GSTZ1 (Glutathione S-transferase zeta 1), Chlorocebus sabaeus

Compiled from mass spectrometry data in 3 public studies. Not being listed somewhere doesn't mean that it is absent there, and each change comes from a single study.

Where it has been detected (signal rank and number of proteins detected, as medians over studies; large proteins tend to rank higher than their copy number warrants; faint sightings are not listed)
- Vero E6 cells | rank 2600 of 6100 (1 study)
- Vero E6 cells (Chlorocebus sabaeus with Severe acute respiratory syndrome coronavirus 2) | rank 2700 of 5300 (2 studies, 2500 to 3000)
- COS-7 cells | rank 5000 of 7900 (1 study)